p-GlycoProtein related (pgp-2) in Caenorhabditis elegans

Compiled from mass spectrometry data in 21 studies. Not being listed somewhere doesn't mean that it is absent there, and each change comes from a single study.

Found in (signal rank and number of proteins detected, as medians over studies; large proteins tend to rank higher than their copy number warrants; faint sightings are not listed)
intestine: no. 640 of 2100 (1 study)
dauer larva: no. 780 of 3100 (1 study)
young adult: no. 1200 of 5200 (2 studies, 1000 to 1300)
whole animal: no. 1400 of 5000 (3 studies, 1200 to 3000)
larva: no. 1300 of 3300 (1 study)
whole organism: no. 1800 of 3800 (5 studies, 1200 to 2200)
whole body: no. 2200 of 5100 (4 studies, 1900 to 2900)

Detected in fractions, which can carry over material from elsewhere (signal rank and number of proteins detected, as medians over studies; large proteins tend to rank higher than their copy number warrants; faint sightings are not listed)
whole animal, insoluble fraction: no. 880 of 3900 (1 study)

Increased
adult day 10 vs adult day 1 [single whole adult Caenorhabditis elegans worms]: 2.2-fold (n=10)
adult day 5 vs adult day 1 [single whole adult Caenorhabditis elegans worms]: 1.5-fold (n=11)
added Sip1 vs no added chaperone [insoluble fraction of lysate from non-synchronized hsp-17 deletion Caenorhabditis elegans heated at 37 °C]: 1.7-fold (n=4)
adult day 12 vs adult day 2, both control RNAi [whole adult Caenorhabditis elegans worms fed E. coli HT115]: 1.7-fold (n=5)

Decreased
glo-1(zu391) mutant vs wild type [intestine dissected from single adult Caenorhabditis elegans]: quantified only in wild type (n=6)
L3 larvae (exiting dauer) vs dauer larvae [whole daf-2(e1370) mutant Caenorhabditis elegans larvae]: 3.4-fold (n=3)
ufd-3 mutant vs wild type [whole Caenorhabditis elegans worms]: 1.8-fold (n=3)
added Hsp17 vs no added chaperone [soluble fraction of lysate from non-synchronized hsp-17 deletion Caenorhabditis elegans heated at 37 °C]: 2.8-fold (n=4)
day 5 vs day 1 of adulthood, wild type [whole adult C. elegans worms]: 1.6-fold (n=4)
tif-1A RNAi vs control RNAi at adult day 12 [whole adult Caenorhabditis elegans worms fed E. coli HT115]: 1.6-fold (n=5)

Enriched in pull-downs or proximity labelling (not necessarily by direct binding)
SUTU-7::TurboID pull-down vs rab-3 promoter TurboID control pull-down [streptavidin pull-downs from whole-worm lysates of Caenorhabditis elegans]: 16-fold (n=3)
SUTU-7::TurboID pull-down in maco-1 mutant vs SEC-61.B TurboID control [streptavidin pull-downs of biotinylated proteins from whole L4/young adult Caenorhabditis elegans MP3 strain]: 2.2-fold (n=3)

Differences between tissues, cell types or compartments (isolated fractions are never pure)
gonad vs intestine, single-worm tissue [Caenorhabditis elegans]: quantified only in intestine, 1 worm (n=6)
gonad vs intestine, tissue pooled from five worms [Caenorhabditis elegans]: quantified only in intestine, 5 worms (n=4)
gonad vs intestine [Caenorhabditis elegans]: quantified only in intestine (n=3)